Pseudomonas putida ycgR, Flagellar brake protein YcgR [Q88EQ6]

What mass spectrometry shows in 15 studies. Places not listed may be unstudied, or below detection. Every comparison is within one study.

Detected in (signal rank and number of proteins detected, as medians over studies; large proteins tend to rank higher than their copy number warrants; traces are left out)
cultured cells — #550 of 2000 (15 studies, middle half 480 to 700)

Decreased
engineered Pseudomonas putida KT2440 strain 2162 cells; fleQ deletion vs parent strain: 8.6× (n=4)
Pseudomonas putida KT2440 strain HGL0496 cultured in M9 glucose medium; isoprenol vs no isoprenol: 1.9× (n=3)
Pseudomonas putida KT2440 strain HGL0500 cultured in M9 glucose medium; isoprenol vs no isoprenol: 2× (n=3)
Pseudomonas putida KT2440 strain HGL0638 cultured in M9 glucose medium; isoprenol vs no isoprenol: 1.9× (n=3)
Pseudomonas putida KT2440 strain HGL0640 cultured in M9 glucose medium; isoprenol vs no isoprenol: 1.7× (n=3)
cells of engineered Pseudomonas putida KT2440 strains; evolved strain LSM1 vs parental strain JE3692, both in glucose minimal medium: 5.3× (n=4)
cells of engineered Pseudomonas putida KT2440 strains; evolved strain LSM1 vs parental strain JE3692, both in high sugar mixture medium: 5.1× (n=4)